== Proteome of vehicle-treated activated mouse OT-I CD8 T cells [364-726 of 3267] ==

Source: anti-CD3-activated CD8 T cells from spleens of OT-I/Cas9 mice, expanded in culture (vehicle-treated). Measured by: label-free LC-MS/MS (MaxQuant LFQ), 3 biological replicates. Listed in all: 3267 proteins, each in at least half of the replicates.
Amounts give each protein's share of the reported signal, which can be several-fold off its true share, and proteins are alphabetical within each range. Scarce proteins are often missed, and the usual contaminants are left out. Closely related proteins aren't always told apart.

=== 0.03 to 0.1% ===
gene,protein_name
Abce1,ATP-binding cassette sub-family E member 1
Acadl,"Long-chain specific acyl-CoA dehydrogenase, mitochondrial"
Acly,ATP-citrate synthase
Aco2,"Aconitate hydratase, mitochondrial"
Acot7,Cytosolic acyl coenzyme A thioester hydrolase
Actr3,Actin-related protein 3
Aimp1,Aminoacyl tRNA synthase complex-interacting multifunctional protein 1
Aimp2,Aminoacyl tRNA synthase complex-interacting multifunctional protein 2
Akr1b1,Aldo-keto reductase family 1 member B1
Api5,Apoptosis inhibitor 5
Apmap,Adipocyte plasma membrane-associated protein
Aprt,Adenine phosphoribosyltransferase
Arf3/Arf1/Arf2,ADP-ribosylation factor 3
Arpc2,Actin-related protein 2/3 complex subunit 2
Arpc3,Actin-related protein 2/3 complex subunit 3
Ass1,Argininosuccinate synthase
Atad3a,ATPase family AAA domain-containing protein 3A
Atic,Bifunctional purine biosynthesis protein ATIC
Atox1,Copper transport protein ATOX1
Atp5f1c,"ATP synthase F(1) complex subunit gamma, mitochondrial"
Atp5f1e,"ATP synthase F(1) complex subunit epsilon, mitochondrial"
Atp5mf,"ATP synthase F(0) complex subunit f, mitochondrial"
Atp5pb,"ATP synthase peripheral stalk subunit b, mitochondrial"
Atp5pd,"ATP synthase peripheral stalk subunit d, mitochondrial"
Atp5po,"ATP synthase peripheral stalk subunit OSCP, mitochondrial"
Atxn2l,Ataxin-2-like protein
Banf1,Barrier-to-autointegration factor
Bcap31,B-cell receptor-associated protein 31
Bin2,Bridging integrator 2
Bsg,Basigin
C1qbp,"Complement component 1 Q subcomponent-binding protein, mitochondrial"
Cacybp,Calcyclin-binding protein
Cad,Multifunctional protein CAD
Capg,Macrophage-capping protein
Capn2,Calpain-2 catalytic subunit
Caprin1,Caprin-1
Capza2,F-actin-capping protein subunit alpha-2
Casp3,Caspase-3
Casp8,Caspase-8
Cdc37,Hsp90 co-chaperone Cdc37
Celf2,CUGBP Elav-like family member 2
Chd4,Chromodomain-helicase-DNA-binding protein 4
Chmp4b,Charged multivesicular body protein 4b
Copb2,Coatomer subunit beta'
Cox4i1,"Cytochrome c oxidase subunit 4 isoform 1, mitochondrial"
Cox5b,"Cytochrome c oxidase subunit 5B, mitochondrial"
Crocc,Rootletin
Cs,"Citrate synthase, mitochondrial"
Csrp1,Cysteine and glycine-rich protein 1
Ctps1,CTP synthase 1
Dars1,"Aspartate--tRNA ligase, cytoplasmic"
Dazap1,DAZ-associated protein 1
Ddx3y,ATP-dependent RNA helicase DDX3Y
Dhfr,Dihydrofolate reductase
Dhx15,ATP-dependent RNA helicase DHX15
Dhx9,ATP-dependent RNA helicase A
Dnaja1,DnaJ homolog subfamily A member 1
Edc4,Enhancer of mRNA-decapping protein 4
Edf1,Endothelial differentiation-related factor 1
Eif2s2,Eukaryotic translation initiation factor 2 subunit 2
Eif3i,Eukaryotic translation initiation factor 3 subunit I
Eif4a3,Eukaryotic initiation factor 4A-III
Eif4b,Eukaryotic translation initiation factor 4B
Eif4e,Eukaryotic translation initiation factor 4E
Eif4g1,Eukaryotic translation initiation factor 4 gamma 1
Eif5b,Eukaryotic translation initiation factor 5B
Eif6,Eukaryotic translation initiation factor 6
Elmo1,Engulfment and cell motility protein 1
Eprs1,Bifunctional glutamate/proline--tRNA ligase
Erh,Enhancer of rudimentary homolog
Esd,S-formylglutathione hydrolase
Etfb,Electron transfer flavoprotein subunit beta
Ezh2,Histone-lysine N-methyltransferase EZH2
Fabp5,Fatty acid-binding protein 5
Fam107b,Protein FAM107B
Fermt3,Fermitin family homolog 3
Fkbp3,Peptidyl-prolyl cis-trans isomerase FKBP3
Fkbp4,Peptidyl-prolyl cis-trans isomerase FKBP4
Fubp1,Far upstream element-binding protein 1
G3bp1,Ras GTPase-activating protein-binding protein 1
Galk1,Galactokinase
Gars1,Glycine--tRNA ligase
Gart,Trifunctional purine biosynthetic protein adenosine-3
Gdi2,Rab GDP dissociation inhibitor beta
Glud1,"Glutamate dehydrogenase 1, mitochondrial"
Gm2a,Ganglioside GM2 activator
Gmfg,Glia maturation factor gamma
Gnas,Guanine nucleotide-binding protein G(s) subunit alpha isoforms short
Gnb2,Guanine nucleotide-binding protein G(I)/G(S)/G(T) subunit beta-2
Got2,"Aspartate aminotransferase, mitochondrial"
Grap2,GRB2-related adaptor protein 2
Gripap1,GRIP1-associated protein 1
Grpel1,"GrpE protein homolog 1, mitochondrial"
Gzma,Granzyme A
Hcls1,Hematopoietic lineage cell-specific protein
Hdgf,Hepatoma-derived growth factor
Hk2,Hexokinase-2
Hp1bp3,Heterochromatin protein 1-binding protein 3
Hprt1,Hypoxanthine-guanine phosphoribosyltransferase
Hyou1,Hypoxia up-regulated protein 1
Hypk,Huntingtin-interacting protein K
Ifng,Interferon gamma
Il2ra,Interleukin-2 receptor subunit alpha
Immt,MICOS complex subunit Mic60
Ipo5,Importin-5
Kars1,Lysine--tRNA ligase
Larp1,La-related protein 1
Lasp1,LIM and SH3 domain protein 1
Lbr,Delta(14)-sterol reductase LBR
Lmna,Prelamin-A/C
Lsp1,Lymphocyte-specific protein 1
Luc7l2,Putative RNA-binding protein Luc7-like 2
Lyar,Cell growth-regulating nucleolar protein
Macroh2a1,Core histone macro-H2A.1
Manf,Mesencephalic astrocyte-derived neurotrophic factor
Mat2a,S-adenosylmethionine synthase isoform type-2
Matr3,Matrin-3
Mbnl1,Muscleblind-like protein 1
Mcm5,DNA replication licensing factor MCM5
Mcm6,DNA replication licensing factor MCM6
Mcm7,DNA replication licensing factor MCM7
Mrpl12,Large ribosomal subunit protein bL12m
Mrpl43,Large ribosomal subunit protein mL43
Mthfd1,"C-1-tetrahydrofolate synthase, cytoplasmic"
Mthfd1l,"Monofunctional C1-tetrahydrofolate synthase, mitochondrial"
Mtpn,Myotrophin
Myl1/Myl3,"Myosin light chain 1/3, skeletal muscle isoform"
Myl12b,Myosin regulatory light chain 12B
Myo1g,Unconventional myosin-Ig
Nap1l1,Nucleosome assembly protein 1-like 1
Nars1,"Asparagine--tRNA ligase, cytoplasmic"
Ndufb10,NADH dehydrogenase [ubiquinone] 1 beta subcomplex subunit 10
Nedd8,Ubiquitin-like protein NEDD8
Nifk,MKI67 FHA domain-interacting nucleolar phosphoprotein
Nolc1,Nucleolar and coiled-body phosphoprotein 1
Nop56,Nucleolar protein 56
Nop58,Nucleolar protein 58
Npm3,Nucleoplasmin-3
Nsun2,RNA cytosine C(5)-methyltransferase NSUN2
Nudc,Nuclear migration protein nudC
Ogdh,2-oxoglutarate dehydrogenase complex component E1
Paics,Bifunctional phosphoribosylaminoimidazole carboxylase/phosphoribosylaminoimidazole succinocarboxamide synthetase
Pdap1,28 kDa heat- and acid-stable phosphoprotein
Pdcd6ip,Programmed cell death 6-interacting protein
Pebp1,Phosphatidylethanolamine-binding protein 1
Pfdn6,Prefoldin subunit 6
Pfkm,"ATP-dependent 6-phosphofructokinase, muscle type"
Pfkp,"ATP-dependent 6-phosphofructokinase, platelet type"
Pgd,"6-phosphogluconate dehydrogenase, decarboxylating"
Pgm1,Phosphoglucomutase-1
Phf8,Histone lysine demethylase PHF8
Ppa1,Inorganic pyrophosphatase
Ppil1,Peptidyl-prolyl cis-trans isomerase-like 1
Ppm1g,Protein phosphatase 1G
Ppp1r12a,Protein phosphatase 1 regulatory subunit 12A
Ppp2cb,Serine/threonine-protein phosphatase 2A catalytic subunit beta isoform
Prps1,Ribose-phosphate pyrophosphokinase 1
Psma3,Proteasome subunit alpha type-3
Psma4,Proteasome subunit alpha type-4
Psmb2,Proteasome subunit beta type-2
Psmb6,Proteasome subunit beta type-6
Psmb7,Proteasome subunit beta type-7
Psmc3,26S proteasome regulatory subunit 6A
Psmc5,26S proteasome regulatory subunit 8
Psmc6,26S proteasome regulatory subunit 10B
Psmd4,26S proteasome non-ATPase regulatory subunit 4
Psmd6,26S proteasome non-ATPase regulatory subunit 6
Purb,Transcriptional regulator protein Pur-beta
Pygl,"Glycogen phosphorylase, liver form"
Rab1a,Ras-related protein Rab-1A
Rab8a,Ras-related protein Rab-8A
Rbbp4,Histone-binding protein RBBP4
Rbbp7,Histone-binding protein RBBP7
Rbm14,RNA-binding protein 14
Rbm39,RNA-binding protein 39
Reep5,Receptor expression-enhancing protein 5
Rnh1,Ribonuclease inhibitor
Rpl36,Large ribosomal subunit protein eL36
Rsl1d1,Ribosomal L1 domain-containing protein 1
Rtcb,RNA-splicing ligase RtcB homolog
Ruvbl1,RuvB-like 1
Ruvbl2,RuvB-like 2
S100a13,Protein S100-A13
Sap18,Histone deacetylase complex subunit SAP18
Sarnp,SAP domain-containing ribonucleoprotein
Sars1,"Serine--tRNA ligase, cytoplasmic"
Sec61b,Protein transport protein Sec61 subunit beta
Septin7,Septin-7
Septin9,Septin-9
Sf3a2,Splicing factor 3A subunit 2
Sf3b1,Splicing factor 3B subunit 1
Slc16a3,Monocarboxylate transporter 4
Slc25a11,Mitochondrial 2-oxoglutarate/malate carrier protein
Slc3a2,Amino acid transporter heavy chain SLC3A2
Snrnp70,U1 small nuclear ribonucleoprotein 70 kDa
Snrpf,Small nuclear ribonucleoprotein F
Spcs2,Signal peptidase complex subunit 2
Srm,Spermidine synthase
Srp68,Signal recognition particle subunit SRP68
Srrm1,Serine/arginine repetitive matrix protein 1
Srrm2,Serine/arginine repetitive matrix protein 2
Srsf1,Serine/arginine-rich splicing factor 1
Srsf10,Serine/arginine-rich splicing factor 10
Srsf5,Serine/arginine-rich splicing factor 5
St13,Hsc70-interacting protein
Stat1,Signal transducer and activator of transcription 1
Stat3,Signal transducer and activator of transcription 3
Stat5a,Signal transducer and activator of transcription 5A
Stk10,Serine/threonine-protein kinase 10
Stmn1,Stathmin
Suclg1,"Succinate--CoA ligase [ADP/GDP-forming] subunit alpha, mitochondrial"
Taldo1,Transaldolase
Tapbp,Tapasin
Tes,Testin
Tfrc,Transferrin receptor protein 1
Tmpo,"Lamina-associated polypeptide 2, isoforms beta/delta/epsilon/gamma"
Tnpo1,Transportin-1
Tufm,"Elongation factor Tu, mitochondrial"
U2af1,Splicing factor U2AF 35 kDa subunit
U2af2,Splicing factor U2AF 65 kDa subunit
Ubap2l,Ubiquitin-associated protein 2-like
Ube2n,Ubiquitin-conjugating enzyme E2 N
Uchl1,Ubiquitin carboxyl-terminal hydrolase isozyme L1
Utp4,U3 small nucleolar RNA-associated protein 4 homolog
Vars1,Valine--tRNA ligase
Ybx3,Y-box-binding protein 3
Ywhag,14-3-3 protein gamma

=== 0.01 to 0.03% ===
gene_name,name
Acat1,"Acetyl-CoA acetyltransferase, mitochondrial"
Adrm1,Proteasomal ubiquitin receptor ADRM1
Adsl,Adenylosuccinate lyase
Ak2,"Adenylate kinase 2, mitochondrial"
Akap9,A-kinase anchor protein 9
Akr1a1,Aldo-keto reductase family 1 member A1
Anp32e,Acidic leucine-rich nuclear phosphoprotein 32 family member E
Anxa5,Annexin A5
Arcn1,Coatomer subunit delta
Arhgef1,Rho guanine nucleotide exchange factor 1
Arid1a,AT-rich interactive domain-containing protein 1A
Atp1a1,Sodium/potassium-transporting ATPase subunit alpha-1
Atp2a2,Sarcoplasmic/endoplasmic reticulum calcium ATPase 2
Atp5if1,"ATPase inhibitor, mitochondrial"
Atp5pf,"ATP synthase peripheral stalk subunit F6, mitochondrial"
Btf3,Transcription factor BTF3
Capns1,Calpain small subunit 1
Cdk1,Cyclin-dependent kinase 1
Cfdp1,Craniofacial development protein 1
Cnbp,CCHC-type zinc finger nucleic acid binding protein
Copa,Coatomer subunit alpha
Copb1,Coatomer subunit beta
Coro1c,Coronin-1C
Cox17,Cytochrome c oxidase copper chaperone
Cox6c,Cytochrome c oxidase subunit 6C
Csde1,Cold shock domain-containing protein E1
Ddost,Dolichyl-diphosphooligosaccharide--protein glycosyltransferase 48 kDa subunit
Ddx19a,ATP-dependent RNA helicase DDX19A
Dkc1,H/ACA ribonucleoprotein complex subunit DKC1
Dnaja2,DnaJ homolog subfamily A member 2
Dnajb11,DnaJ homolog subfamily B member 11
Dnajc3,DnaJ homolog subfamily C member 3
Dnmt1,DNA (cytosine-5)-methyltransferase 1
Dpy30,Protein dpy-30 homolog
Efhd2,EF-hand domain-containing protein D2
Eftud2,116 kDa U5 small nuclear ribonucleoprotein component
Eif1/Eif1b,Eukaryotic translation initiation factor 1
Eif3d,Eukaryotic translation initiation factor 3 subunit D
Eif3e,Eukaryotic translation initiation factor 3 subunit E
Eif3j1/Eif3j2,Eukaryotic translation initiation factor 3 subunit J-A
Eif3l,Eukaryotic translation initiation factor 3 subunit L
Emb,Embigin
Erp44,Endoplasmic reticulum resident protein 44
Etf1,Eukaryotic peptide chain release factor subunit 1
Ewsr1,RNA-binding protein EWS
Glrx,Glutaredoxin-1
Gnai2,Guanine nucleotide-binding protein G(i) subunit alpha-2
Gnb1,Guanine nucleotide-binding protein G(I)/G(S)/G(T) subunit beta-1
Gnl2,Nucleolar GTP-binding protein 2
Got1,"Aspartate aminotransferase, cytoplasmic"
Grb2,Growth factor receptor-bound protein 2
Gspt1/Gspt2,Eukaryotic peptide chain release factor GTP-binding subunit ERF3A
H1-0,Histone H1.0
Hmga1,High mobility group protein HMG-I/HMG-Y
Hnrnph2,Heterogeneous nuclear ribonucleoprotein H2
Hnrnpul2,Heterogeneous nuclear ribonucleoprotein U-like protein 2
Hsd17b10,3-hydroxyacyl-CoA dehydrogenase type-2
Hsph1,Heat shock protein 105 kDa
Idh3a,"Isocitrate dehydrogenase [NAD] subunit alpha, mitochondrial"
Igf2r,Cation-independent mannose-6-phosphate receptor
Impdh1,Inosine-5'-monophosphate dehydrogenase 1
Kpna2,Importin subunit alpha-1
Lrrfip1,Leucine-rich repeat flightless-interacting protein 1
Mcm3,DNA replication licensing factor MCM3
Mcm4,DNA replication licensing factor MCM4
Me2,"NAD-dependent malic enzyme, mitochondrial"
Mydgf,Myeloid-derived growth factor
Naa50,N-alpha-acetyltransferase 50
Nasp,Nuclear autoantigenic sperm protein
Notch2,Neurogenic locus notch homolog protein 2
Nsfl1c,NSFL1 cofactor p47
Oat,"Ornithine aminotransferase, mitochondrial"
Ogfr,Opioid growth factor receptor
Pcnp,PEST proteolytic signal-containing nuclear protein
Pdcd5,Programmed cell death protein 5
Pes1,Pescadillo homolog
Pfdn2,Prefoldin subunit 2
Plec,Plectin
Prdx2,Peroxiredoxin-2
Prdx5,"Peroxiredoxin-5, mitochondrial"
Prf1,Perforin-1
Prkcsh,Glucosidase 2 subunit beta
Prmt7,Protein arginine N-methyltransferase 7
Prpf19,Pre-mRNA-processing factor 19
Prpf40a,Pre-mRNA-processing factor 40 homolog A
Psmb1,Proteasome subunit beta type-1
Psmb4,Proteasome subunit beta type-4
Psmc4,26S proteasome regulatory subunit 6B
Psmd11,26S proteasome non-ATPase regulatory subunit 11
Psmd13,26S proteasome non-ATPase regulatory subunit 13
Psmd7,26S proteasome non-ATPase regulatory subunit 7
Ptbp1,Polypyrimidine tract-binding protein 1
Ptpn6,Tyrosine-protein phosphatase non-receptor type 6
Rab10,Ras-related protein Rab-10
Rab11b/Rab11a,Ras-related protein Rab-11B
Rab2a/Rab2b,Ras-related protein Rab-2A
Rab6a/Rab6b,Ras-related protein Rab-6A
Rab7a,Ras-related protein Rab-7a
Rars1,"Arginine--tRNA ligase, cytoplasmic"
Rcc1,Regulator of chromosome condensation
Rcc2,Protein RCC2
Rnps1,RNA-binding protein with serine-rich domain 1
Rpn2,Dolichyl-diphosphooligosaccharide--protein glycosyltransferase subunit 2
Sec23b,Protein transport protein Sec23B
Sf1,Splicing factor 1
Sf3b6,Splicing factor 3B subunit 6
Slirp,"SRA stem-loop-interacting RNA-binding protein, mitochondrial"
Smc3,Structural maintenance of chromosomes protein 3
Snrpa,U1 small nuclear ribonucleoprotein A
Snrpd1,Small nuclear ribonucleoprotein Sm D1
Snrpd3,Small nuclear ribonucleoprotein Sm D3
Snrpe,Small nuclear ribonucleoprotein E
Sri,Sorcin
Srp54,Signal recognition particle subunit SRP54
Strap,Serine-threonine kinase receptor-associated protein
Stx8,Syntaxin-8
Sugt1,Protein SGT1 homolog
Supt16h,FACT complex subunit SPT16
Themis,Protein THEMIS
Thrap3,Thyroid hormone receptor-associated protein 3
Tma7,Translation machinery-associated protein 7
Tnip1,TNFAIP3-interacting protein 1
Top1,DNA topoisomerase 1
Tuba4a,Tubulin alpha-4A chain
Uba2,SUMO-activating enzyme subunit 2
Ubap2,Ubiquitin-associated protein 2
Ube2i,SUMO-conjugating enzyme UBC9
Ube2m,NEDD8-conjugating enzyme Ubc12
Uqcrc1,"Cytochrome b-c1 complex subunit 1, mitochondrial"
Uqcrc2,"Cytochrome b-c1 complex subunit 2, mitochondrial"
Uqcrfs1,"Cytochrome b-c1 complex subunit Rieske, mitochondrial"
Vapa,Vesicle-associated membrane protein-associated protein A
Vasp,Vasodilator-stimulated phosphoprotein
Vav1,Proto-oncogene vav
Vbp1,Prefoldin subunit 3
Zc3h13,Zinc finger CCCH domain-containing protein 13